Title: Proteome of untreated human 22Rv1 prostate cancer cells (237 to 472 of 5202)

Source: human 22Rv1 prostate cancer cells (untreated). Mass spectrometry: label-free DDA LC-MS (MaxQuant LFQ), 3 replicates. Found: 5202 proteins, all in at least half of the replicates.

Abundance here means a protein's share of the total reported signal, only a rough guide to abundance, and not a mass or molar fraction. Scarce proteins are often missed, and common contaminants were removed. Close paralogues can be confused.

gene_name	accession	amount (ppm)
HADHB	P55084	760
RPS20	P60866	750
VARS1	P26640	750
RPL27	P61353	750
VDAC2	P45880	750
XPO1	O14980	740
TRAP1	Q12931	740
RAB7A	P51149	740
RPS19	P39019	740
ETFB	P38117	740
GSR	P00390	740
RPS25	P62851	740
HNRNPAB	Q99729	740
NAP1L1	P55209	740
SYNCRIP	O60506	730
YWHAB	P31946	730
LMNB2	Q03252	730
CLIC1	O00299	720
ATP5F1C	P36542	720
PRKCSH	P14314	710
IDH2	P48735	710
RPN2	P04844	710
PAICS	P22234	710
NASP	P49321	710
ETFA	P13804	700
PCBP1	Q15365	690
IARS1	P41252	690
GOT1	P17174	690
UQCRC1	P31930	690
PSME1	Q06323	690
ACAT1	P24752	680
RPL11	P62913	680
HSPA4	P34932	680
RPL30	P62888	680
ANXA6	P08133	670
RPL17	P18621	670
SPTAN1	Q13813	670
DLD	P09622	670
HDGF	P51858	670
UBE2N/UBE2NL	P61088	660
CALM3/CALM2/CALM1	P0DP25	660
DDB1	Q16531	660
KRT19	P08727	660
SRSF3	P84103	660
CACYBP	Q9HB71	650
RPS7	P62081	650
MYH14	Q7Z406	650
KHDRBS1	Q07666	650
TMPO	P42166	650
CAT	P04040	650
FLNA	P21333	650
NARS1	O43776	640
FBL	P22087	640
RPL13A	P40429	640
EEF1D	P29692	640
DDX21	Q9NR30	640
FABP7	O15540	630
ATP6V1A	P38606	630
DHX15	O43143	620
ARF5	P84085	620
RPS15A	P62244	620
SERBP1	Q8NC51	620
FDPS	P14324	620
RPS10/RPS10P5	P46783	610
TPM3	P06753	610
SLC3A2	P08195	600
IMMT	Q16891	600
RPL23	P62829	600
EIF4A3	P38919	600
NDUFS1	P28331	600
ECHS1	P30084	600
PPA1	Q15181	600
RPL12	P30050	600
ENO2	P09104	600
SLC25A1	P53007	580
RPL24	P83731	580
TOP2B	Q02880	580
TPM4	P67936	580
MRPL13	Q9BYD1	570
MYO6	Q9UM54	570
AIFM1	O95831	570
IPO9	Q96P70	570
RPS6	P62753	570
RPL26L1	Q9UNX3	560
PSMA7	O14818	560
RPL9	P32969	560
SLC25A5	P05141	560
RPL36	Q9Y3U8	560
ECI1	P42126	550
SF3B3	Q15393	550
NOP56	O00567	550
ATP2A2	P16615	550
MCCC2	Q9HCC0	550
GMPS	P49915	550
HSD17B10	Q99714	550
GLO1	Q04760	550
HNRNPA0	Q13151	540
SRP72	O76094	540
GARS1	P41250	540
DDOST	P39656	540
PRMT1	Q99873	540
TPR	P12270	540
RPL14	P50914	540
MYL6	P60660	540
H1-0	P07305	540
SF3B2	Q13435	530
CCAR2	Q8N163	530
ELAVL1	Q15717	530
ALDH18A1	P54886	530
MCM7	P33993	530
ATP5PB	P24539	530
RPL10	P27635	530
SSB	P05455	530
COX4I1	P13073	530
GFPT1	Q06210	530
COPB1	P53618	520
EIF3B	P55884	520
TXN	P10599	520
MSN	P26038	510
YARS1	P54577	510
NIPSNAP1	Q9BPW8	510
TRIM4	Q9C037	510
FAM98B	Q52LJ0	510
RPL27A	P46776	510
RBBP4	Q09028	510
ERP29	P30040	500
PAFAH1B3	Q15102	500
YWHAQ	P27348	500
DSP	P15924	500
ATP5PD	O75947	500
PSMC1	P62191	500
NUP210	Q8TEM1	500
DDX1	Q92499	500
TBCA	O75347	500
APEX1	P27695	500
SFN	P31947	500
USO1	O60763	490
NOP58	Q9Y2X3	490
YWHAG	P61981	490
EFTUD2	Q15029	490
RARS1	P54136	490
EEA1	Q15075	490
PRDX4	Q13162	490
USP14	P54578	490
PRDX5	P30044	480
PBK	Q96KB5	480
SF3A1	Q15459	480
PSMC2	P35998	480
VDAC3	Q9Y277	480
SMARCA5	O60264	480
TLN1	Q9Y490	480
NUP205	Q92621	480
RBM14	Q96PK6	480
RPL21	P46778	480
KIF5B	P33176	480
PPA2	Q9H2U2	480
SSRP1	Q08945	480
TOMM70	O94826	470
SNRPD3	P62318	470
SCP2	P22307	470
ERLIN2	O94905	470
HSPB6	O14558	470
SUPT16H	Q9Y5B9	470
AP2B1	P63010	470
RAD23B	P54727	460
STMN1	P16949	460
FKBP3	Q00688	460
SERPINB1	P30740	460
LGALS1	P09382	460
RAB6A	P20340	460
COPB2	P35606	460
EGFR	P00533	460
PSMD11	O00231	460
ADAR	P55265	460
VCL	P18206	450
DDX5	P17844	450
SRRM2	Q9UQ35	450
RPS12	P25398	450
MAGEA4	P43358	450
APRT	P07741	450
PSAT1	Q9Y617	450
CNDP2	Q96KP4	440
RDH11	Q8TC12	440
EEF1A2	Q05639	440
PLS3	P13797	440
DARS1	P14868	440
MYBBP1A	Q9BQG0	430
SARNP	P82979	430
CTNNB1	P35222	430
ARPC2	O15144	430
PSIP1	O75475	430
FKBP5	Q13451	430
ARF1/ARF3	P84077	430
GGH	Q92820	430
FUBP1	Q96AE4	430
IQGAP1	P46940	430
MCM4	P33991	430
PTMA	P06454	430
MCM3	P25205	430
RTCB	Q9Y3I0	420
NLN	Q9BYT8	420
ANP32E	Q9BTT0	420
WDR1	O75083	420
MCM6	Q14566	420
ANP32B	Q92688	420
SLC25A11	Q02978	420
GNB1	P62873	410
DECR1	Q16698	410
MCM5	P33992	410
SDHA	P31040	410
DDT/DDTL	P30046	410
ST13/ST13P5/ST13P4	P50502	410
RPL19	P84098	410
PCK2	Q16822	410
RPL38	P63173	410
DDX3X	O00571	410
G3BP1	Q13283	410
DARS2	Q6PI48	400
RPS24	P62847	400
TMED10	P49755	400
AK2	P54819	400
CD2AP	Q9Y5K6	400
SSBP1	Q04837	400
API5	Q9BZZ5	400
EIF4B	P23588	400
GNAI2	P04899	400
SOD1	P00441	400
EIF3C/EIF3CL	Q99613	400
ANP32A	P39687	400
PSMD3	O43242	400
SRP14	P37108	400
NACA	E9PAV3	400
GART	P22102	390
LARS1	Q9P2J5	390
ISG15	P05161	390
MYL12A/MYL12B	P19105	390